PF3D7_1107800 (AP2 domain transcription factor, putative), Plasmodium falciparum [Q8IIS4]

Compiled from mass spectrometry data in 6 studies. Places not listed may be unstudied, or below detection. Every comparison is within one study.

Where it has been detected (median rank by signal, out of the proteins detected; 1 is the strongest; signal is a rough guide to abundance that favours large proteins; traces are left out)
- asexual blood stage (Plasmodium falciparum with Homo sapiens) | no. 1300 of 5900 (1 study)
- gametocytes | no. 1200 of 4300 (1 study)
- cultured cells (Plasmodium falciparum with Homo sapiens) | no. 960 of 2500 (1 study)
- cultured cells | no. 1700 of 3800 (2 studies, 660 to 2700)

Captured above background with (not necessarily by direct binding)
- anti-HA immunoprecipitates from Plasmodium falciparum DiCre clone II3 parasites in human erythrocytes at 16 h post-invasion; PfAP2-P-3HA pull-down vs control pull-down: 75x (n=3)
- streptavidin pull-downs from schizont-stage Plasmodium falciparum NF54 parasites cultured in human erythrocytes; PfSAMS-GFP-BirA pull-down vs wild-type NF54 control pull-down: quantified only in PfSAMS BioID (n=3)